ZEAMMB73_Zm00001d008619 – Triose phosphate isomerase3 in Zea mays

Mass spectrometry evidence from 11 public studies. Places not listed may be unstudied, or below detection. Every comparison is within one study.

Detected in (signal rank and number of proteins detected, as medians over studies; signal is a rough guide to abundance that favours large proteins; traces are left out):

  root (Zea mays with Herbaspirillum seropedicae); rank 220 of 1000 (1 study)
  callus; rank 250 of 1400 (1 study)
  embryo; rank 300 of 1700 (1 study)
  root; rank 420 of 1600 (4 studies, 200 to 1200)
  leaf; rank 500 of 1500 (2 studies, 370 to 620)
  leaf (Zea mays with Bipolaris maydis); rank 440 of 680 (1 study)

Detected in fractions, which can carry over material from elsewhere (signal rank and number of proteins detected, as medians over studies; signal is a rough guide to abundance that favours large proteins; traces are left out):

  root apoplast, apoplastic fluid; rank 160 of 1200 (1 study)
  leaf, depleted of abundant proteins; rank 300 of 2100 (1 study)
  root, soluble fraction; rank 340 of 1100 (1 study)